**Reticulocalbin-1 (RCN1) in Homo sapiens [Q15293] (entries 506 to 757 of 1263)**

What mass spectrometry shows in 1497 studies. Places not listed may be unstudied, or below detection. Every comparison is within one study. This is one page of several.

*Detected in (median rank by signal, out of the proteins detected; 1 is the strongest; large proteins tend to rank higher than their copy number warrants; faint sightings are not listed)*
HaCaT cells: no. 630 of 2500 (9 studies, middle half 460 to 810)
honeycomb cyst airway: no. 750 of 3500 (1 study)
HPDE cells: no. 640 of 2500 (1 study)
ovary: no. 760 of 3600 (2 studies, 290 to 1200)
TT cells: no. 1100 of 8100 (1 study)
SeAx cells: no. 750 of 3500 (1 study)
hepatocytes: no. 760 of 3500 (7 studies, 660 to 1100)
ES-2 cells: no. 890 of 4800 (1 study)
A673 cells: no. 990 of 5900 (2 studies, 800 to 1200)
SNU-C5 cells (Homo sapiens with Escherichia coli): no. 1200 of 9100 (1 study)
decidua: no. 560 of 1900 (1 study)
NUGC cells: no. 610 of 2200 (1 study)
endometrium: no. 810 of 4000 (1 study)
urothelial tumor cells: no. 790 of 3700 (1 study)
SET-2 cells: no. 1000 of 5900 (1 study)
colon organoids: no. 750 of 3300 (3 studies, 740 to 1500)
pancreatic ductal adenocarcinoma xenograft (Homo sapiens with Mus musculus): no. 690 of 2800 (1 study)
thyroid gland: no. 820 of 4000 (3 studies, 720 to 910)
A549 cells (Homo sapiens with Influenza B virus): no. 960 of 5300 (1 study)
SK-MEL-239 cells: no. 900 of 4700 (1 study)
BT-549 cells: no. 1000 of 5900 (4 studies, 280 to 1200)
H1299 cells: no. 1100 of 7300 (3 studies, 790 to 1800)
HT-29 cells: no. 1100 of 7100 (6 studies, 360 to 2200)
Huh7 cells: no. 1100 of 7200 (11 studies, middle half 600 to 1300)
adipocytes: no. 820 of 3700 (2 studies, 730 to 920)
fibroblastic foci: no. 600 of 2000 (2 studies, 530 to 680)
lung airway cells: no. 520 of 1500 (1 study)
motor cortex: no. 750 of 3000 (1 study)
THP-1 macrophages: no. 770 of 3200 (11 studies, middle half 680 to 920)
exocrine pancreas: no. 1000 of 5800 (2 studies, 810 to 1300)
coronary artery: no. 410 of 880 (1 study)
breast: no. 890 of 4200 (4 studies, 480 to 1000)
NALM-6 cells: no. 1200 of 8100 (1 study)
SNU-C5 cells: no. 1200 of 8000 (1 study)
monocyte-derived macrophages: no. 910 of 4300 (9 studies, middle half 580 to 1500)
MKN cells: no. 660 of 2200 (1 study)
intestinal organoid monolayers (Homo sapiens with microbial community): no. 1100 of 6300 (1 study)
THP-1 cells (Homo sapiens with Mycobacterium marinum): no. 770 of 3100 (1 study)
amnion: no. 640 of 2100 (1 study)
articular cartilage: no. 870 of 3800 (2 studies, 400 to 1300)
dorsolateral prefrontal cortex: no. 760 of 2800 (1 study)
adrenal gland: no. 1100 of 6300 (3 studies, 810 to 1500)
paraganglioma: no. 840 of 3500 (1 study)
Flp-In T-REx 293 cells: no. 1300 of 8300 (1 study)
HepaRG cells: no. 670 of 2200 (3 studies, 580 to 980)
vitreous humor: no. 360 of 640 (1 study)
Hs 766T cells: no. 700 of 2400 (2 studies, 590 to 820)
T-REx-293 cells: no. 1200 of 7100 (2 studies, 780 to 1600)
SEM cells: no. 1300 of 8100 (1 study)
muscle-tendon tissue: no. 790 of 3000 (1 study)
UM-UC-3 cells: no. 930 of 4100 (2 studies, 480 to 1400)
JJN-3 cells: no. 1300 of 8400 (1 study)
acute myeloid leukemia cells: no. 960 of 4300 (1 study)
KM12 cells: no. 1100 of 5500 (2 studies, 570 to 1600)
SiHa cells (Homo sapiens with Human papillomavirus type 16): no. 920 of 3900 (1 study)
KBM-7 cells: no. 1300 of 7500 (1 study)
Mast97 cells: no. 1400 of 8700 (1 study)
T-ALL cells: no. 1000 of 4800 (2 studies, 850 to 1200)
epidermal keratinocytes: no. 680 of 2100 (2 studies, 530 to 840)
HFF cells infected with parasites (Toxoplasma gondii with Homo sapiens): no. 950 of 4000 (1 study)
mammary epithelial and breast cancer cell lines: no. 980 of 4300 (1 study)
anterior lens capsule: no. 1100 of 5500 (1 study)
H460 cells: no. 1000 of 4800 (2 studies, 210 to 1900)
HCA2 fibroblasts: no. 670 of 2000 (1 study)
intracellular in epithelial cells (Pseudomonas aeruginosa with Homo sapiens): no. 980 of 4200 (1 study)
MDA-MB-231-LM2 cells: no. 1100 of 5600 (1 study)
lung: no. 860 of 3200 (10 studies, middle half 560 to 1000)
MEG-01 cells: no. 1300 of 7300 (2 studies, 1100 to 1500)
LNCaP cells: no. 1100 of 5000 (8 studies, middle half 410 to 1300)
OPM-2 cells: no. 1400 of 8100 (1 study)
H9 embryonic stem cells: no. 1000 of 4600 (1 study)
MCF7 and T47D cells: no. 1300 of 7400 (1 study)
aqueous humor: no. 470 of 940 (4 studies, 270 to 630)
melanoma tumor: no. 800 of 2700 (1 study)
NB4 cells: no. 1100 of 4900 (2 studies, 980 to 1200)
blood plasma: no. 450 of 840 (1 study)
H4 neuroglioma cells: no. 920 of 3500 (1 study)
WI-38 cells: no. 780 of 2500 (1 study)
H1688 cells: no. 730 of 2200 (1 study)
Caco-2 cells: no. 1100 of 4500 (7 studies, 320 to 1900)
jejunal mucosa: no. 1300 of 6400 (1 study)
Huh7 cells (Homo sapiens with MERS coronavirus): no. 1300 of 6900 (1 study)
HFE145 cells: no. 780 of 2400 (1 study)
colon: no. 1100 of 4300 (9 studies, middle half 750 to 1100)
CD34+ hematopoietic stem/progenitor cells: no. 1300 of 7000 (1 study)
dermal interstitial fluid: no. 580 of 1300 (1 study)
RKO cells: no. 1200 of 5200 (9 studies, middle half 890 to 2200)
peripheral blood AML blasts: no. 1200 of 5500 (1 study)
Kasumi-1 cells: no. 1100 of 4500 (3 studies, 800 to 1900)
MM6 cells: no. 1300 of 5900 (1 study)
premotor cortex: no. 990 of 3700 (1 study)
appendix: no. 730 of 2000 (1 study)
SUIT-2.028 cells: no. 680 of 1700 (1 study)
WM-266-4 cells: no. 820 of 2500 (1 study)
SH-SY5Y cells: no. 1400 of 7100 (15 studies, middle half 1000 to 1800)
pancreatic neuroendocrine neoplasm: no. 1400 of 7000 (1 study)
subcutaneous adipose tissue: no. 920 of 3100 (4 studies, 510 to 2300)
92-1 cells: no. 900 of 2900 (1 study)
lung adenocarcinoma cells: no. 1400 of 7100 (2 studies, 980 to 1800)
ocular surface: no. 670 of 1600 (1 study)
trigeminal ganglion: no. 800 of 2300 (1 study)
kidney tubulointerstitium: no. 1400 of 6800 (1 study)
PC-3 and PC-3M cells: no. 860 of 2600 (1 study)
skin: no. 1000 of 3600 (8 studies, middle half 570 to 1200)
prefrontal cortex: no. 1600 of 8500 (1 study)
KG-1a cells: no. 1300 of 6000 (1 study)
brain: no. 1200 of 5100 (3 studies, 1200 to 1900)
HepG2 cells: no. 1400 of 6400 (18 studies, middle half 720 to 1900)
THP-1 cells (Homo sapiens with Semliki Forest virus): no. 1200 of 4900 (1 study)
pleura: no. 1300 of 5500 (1 study)
HBLAK cells: no. 850 of 2400 (1 study)
mature scar: no. 650 of 1400 (1 study)
HepAD38 cells: no. 1200 of 4400 (1 study)
PSN1 cells: no. 1600 of 8900 (1 study)
cervical squamous cell carcinoma cells: no. 1400 of 6300 (1 study)
anus: no. 880 of 2600 (1 study)
epidermis of skin equivalent: no. 1100 of 3700 (1 study)
143B cells: no. 1200 of 4500 (1 study)
pancreatic stroma: no. 790 of 2000 (1 study)
colon submucosa/wall: no. 970 of 3000 (1 study)
colon mucosa: no. 1100 of 3700 (4 studies, 960 to 1200)
CD34+ bone marrow cells: no. 1100 of 4100 (1 study)
small airway: no. 900 of 2600 (1 study)
ileal surface epithelium: no. 570 of 1100 (1 study)
HFE cells: no. 720 of 1700 (1 study)
epithelium overlying fibroblastic foci: no. 890 of 2500 (1 study)
Mono-Mac-6 cells: no. 1400 of 6000 (1 study)
circulating osteoprogenitor cells: no. 950 of 2900 (1 study)
CHLA-266 cells: no. 930 of 2700 (1 study)
ascending colon: no. 850 of 2300 (1 study)
bone marrow leukemic blasts: no. 830 of 2200 (1 study)
LOUCY cells: no. 1100 of 3600 (1 study)
HaCaT cells (Homo sapiens with Human alphaherpesvirus 1): no. 1400 of 5800 (1 study)
skeletal muscle fibers: no. 880 of 2400 (3 studies, 860 to 1300)
RERF-LC-KJ cells: no. 1000 of 3300 (1 study)
SD-1 cells: no. 1400 of 5700 (1 study)
seminal plasma: no. 500 of 780 (1 study)
esophagus: no. 1200 of 4600 (4 studies, 960 to 2100)
skin organoid epidermis: no. 1500 of 7100 (1 study)
mammary xenograft tumor (Homo sapiens with Mus musculus): no. 1700 of 8100 (1 study)
lung alveoli: no. 760 of 1700 (1 study)
TIG-3 cells: no. 1500 of 6700 (1 study)
CFPAC-1 cells: no. 870 of 2200 (2 studies, 530 to 1200)
colon goblet cells: no. 1500 of 6800 (1 study)
tumor: no. 1500 of 6200 (1 study)
seminal vesicle: no. 800 of 1800 (1 study)
jejunal enterocytes: no. 1500 of 6200 (1 study)
CD8+ T cells: no. 1000 of 2900 (1 study)
iris: no. 990 of 2800 (1 study)
exocrine pancreas parenchyma: no. 940 of 2500 (1 study)
peripheral blood leukemia cells: no. 1400 of 5600 (3 studies, 1200 to 1500)
lymphoma cell lines: no. 1800 of 9100 (1 study)
craniopharyngioma: no. 1200 of 3600 (1 study)
upper respiratory tract swabs (Homo sapiens with Severe acute respiratory syndrome coronavirus 2): no. 670 of 1200 (1 study)
RPMI-8226 cells: no. 1500 of 6200 (2 studies, 1400 to 1600)
CA1 region of hippocampus: no. 1400 of 5300 (1 study)
BT-474 cells: no. 1500 of 5800 (4 studies, 980 to 2200)
HCC38 cells: no. 610 of 960 (1 study)
Huh1 cells: no. 1500 of 5900 (2 studies, 1400 to 1600)
cerebellum: no. 1200 of 3700 (5 studies, 680 to 1400)
KG-1 cells: no. 1500 of 6000 (1 study)
HMy2.C1R cells: no. 1800 of 7700 (1 study)
Ewing sarcoma xenograft tumors (Homo sapiens with Mus musculus): no. 1500 of 5600 (1 study)
MCF-7 cells: no. 1400 of 4700 (23 studies, middle half 790 to 1800)
Huh7 cells (Homo sapiens with SARS coronavirus): no. 1600 of 6500 (1 study)
transplanted colon organoids: no. 1400 of 4700 (1 study)
SK-N-BE(2) cells (Homo sapiens with Human alphaherpesvirus 3): no. 1500 of 5600 (1 study)
entorhinal cortex: no. 1400 of 4800 (1 study)
HEL cells: no. 1500 of 5500 (1 study)
sonicate fluid: no. 890 of 1900 (2 studies, 650 to 1100)
cerebral cortex: no. 1500 of 5500 (4 studies, 1200 to 2000)
LNCaP-abl cells: no. 900 of 1900 (1 study)
VL-17A cells: no. 1600 of 6100 (1 study)
epiretinal membrane: no. 710 of 1200 (1 study)
mural thrombus: no. 870 of 1700 (1 study)
substantia nigra: no. 1500 of 5000 (2 studies, 760 to 2200)
breast lobules: no. 630 of 900 (1 study)
urine: no. 1000 of 2300 (1 study)
meningioma: no. 680 of 1100 (3 studies, 240 to 1300)
skeletal muscle: no. 1000 of 2400 (11 studies, middle half 550 to 1300)
LP-1 cells: no. 1900 of 8100 (1 study)
KCNR cells: no. 2000 of 8700 (1 study)
gingival crevicular fluid (Homo sapiens with microbial community): no. 1000 of 2500 (1 study)
SCaBER cells: no. 1600 of 5400 (1 study)
THP-1 cells: no. 1400 of 4400 (19 studies, middle half 700 to 1800)
lymphoblastoid cells: no. 1300 of 3600 (2 studies, 1100 to 1500)
olfactory mucosa: no. 1200 of 3300 (1 study)
pancreas: no. 1300 of 3600 (6 studies, 870 to 1600)
AML cells: no. 1700 of 5800 (4 studies, 780 to 3800)
neuroblastoma cells: no. 1000 of 2300 (2 studies, 280 to 1800)
MAST109 cells: no. 2000 of 8700 (1 study)
MOLT-16 cells: no. 1300 of 3400 (1 study)
middle temporal gyrus: no. 1300 of 3200 (1 study)
kidney: no. 1200 of 3200 (7 studies, 390 to 1800)
dentate gyrus: no. 1500 of 4900 (1 study)
semen: no. 940 of 1800 (1 study)
saliva: no. 720 of 1000 (1 study)
SK-N-BE(2)-C cells: no. 1500 of 4700 (1 study)
synovial membrane: no. 1900 of 7000 (1 study)
carotid atherosclerotic plaque: no. 1200 of 3000 (2 studies, 910 to 1600)
vertebra: no. 1700 of 5700 (1 study)
pelvis: no. 1700 of 5400 (1 study)
renal proximal tubular epithelial cells (Homo sapiens with BK polyomavirus): no. 2000 of 7500 (1 study)
cerebellar cortex: no. 890 of 1500 (1 study)
renal proximal tubular epithelial cells: no. 2000 of 7500 (1 study)
NCI-H2030 cells: no. 1700 of 5600 (2 studies, 1300 to 2200)
organotypic epidermis: no. 1900 of 6700 (1 study)
MOLM-13 cells: no. 1800 of 5800 (3 studies, 1500 to 2400)
BE(2)-C cells: no. 1700 of 5400 (2 studies, 1300 to 2200)
proximal colon: no. 920 of 1600 (1 study)
duodenum: no. 810 of 1200 (1 study)
hippocampal graft (Homo sapiens with Mus musculus): no. 2100 of 7600 (1 study)
ALL-SIL cells: no. 1400 of 3300 (1 study)
distal colon: no. 940 of 1600 (1 study)
ML-2 cells: no. 1800 of 5800 (1 study)
stratum corneum: no. 1400 of 3500 (1 study)
macrophages: no. 1400 of 3600 (2 studies, 620 to 2300)
MV4-11 cells: no. 1900 of 6300 (6 studies, 780 to 3300)
sperm: no. 1700 of 5000 (5 studies, 800 to 2700)
SKM-1 cells: no. 1900 of 6000 (1 study)
prostate tumor xenograft: no. 940 of 1500 (1 study)
hippocampus: no. 1600 of 4100 (4 studies, 1000 to 1900)
right atrium: no. 1800 of 5200 (2 studies, 1700 to 1800)
heart: no. 1500 of 3500 (4 studies, 800 to 2700)
alveoli: no. 930 of 1400 (1 study)
parietal cortex: no. 1500 of 3700 (1 study)
nasal epithelium ALI culture (Homo sapiens with Severe acute respiratory syndrome coronavirus 2): no. 1600 of 4300 (1 study)
left ventricle: no. 1800 of 5000 (5 studies, 1600 to 2100)
uterine fluid: no. 1200 of 2400 (1 study)
U937 cells: no. 1800 of 5400 (6 studies, 1500 to 2600)
temporal cortex: no. 1800 of 4800 (2 studies, 1400 to 2100)
HEL92.1.7 cells: no. 1900 of 5800 (1 study)
differentiated neurons: no. 1400 of 3200 (1 study)
frontal cortex: no. 1600 of 3700 (5 studies, 600 to 2800)
left ventricle myocardium: no. 1400 of 2800 (1 study)
K029A cells: no. 2100 of 6600 (1 study)
PEER cells: no. 1500 of 3400 (1 study)
heart left ventricle: no. 2100 of 6800 (2 studies, 1900 to 2400)
OCI-AML5 cells: no. 2000 of 5900 (1 study)
skull bone marrow: no. 1700 of 4300 (1 study)
sensorimotor cortex: no. 1500 of 3200 (1 study)
ChiPS4 cells: no. 1600 of 3900 (1 study)
nasal epithelium ALI culture: no. 1700 of 4300 (1 study)
HLE-B3 cells: no. 1800 of 4600 (1 study)
type 1 skeletal muscle fibers: no. 1200 of 1900 (1 study)
U1 cells (Homo sapiens with Human immunodeficiency virus 1): no. 2100 of 6400 (1 study)
lymph node: no. 1200 of 2000 (1 study)
NCI-H292 cells: no. 1200 of 2000 (1 study)
peripheral blood mononuclear cells: no. 2100 of 6100 (4 studies, 1600 to 2900)
MOLT-4 cells: no. 2000 of 5600 (2 studies, 1500 to 2600)
spleen: no. 1500 of 3200 (1 study)
left atrium: no. 2000 of 5300 (1 study)